## Sus scrofa Fucose mutarotase (FUOM)

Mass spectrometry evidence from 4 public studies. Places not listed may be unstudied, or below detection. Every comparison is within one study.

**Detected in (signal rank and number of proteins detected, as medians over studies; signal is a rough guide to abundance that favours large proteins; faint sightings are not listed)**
* pancreas [rank 1400 of 6900 (1 study)]
* liver [rank 1900 of 5600 (1 study)]
* lung [rank 2900 of 4600 (1 study)]
* pancreatic ductal organoids [rank 5100 of 8300 (1 study)]